# All-trans-retinol dehydrogenase [NAD(+)] ADH7 (Adh7), Rattus norvegicus

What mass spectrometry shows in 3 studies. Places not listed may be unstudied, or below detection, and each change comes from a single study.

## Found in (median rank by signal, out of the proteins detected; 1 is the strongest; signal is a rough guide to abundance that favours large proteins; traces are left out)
astrocytes [no. 1300 of 3700 (1 study)]

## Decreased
angiotumoroid (tumor cells plus microvascular fragments) vs tumor cell spheroid, in angiotumoroids of primary rat breast tumor cells co-cultured with adipose-derived microvascular fragments in low-attachment culture vs spheroids of primary rat breast tumor cells grown in low-attachment culture: 2.8× (n=4)
bile acid diet (1% w/w, 10 days) vs control diet, in colonic epithelial cells isolated from male Wistar Munich rats: 1.5× (n=5)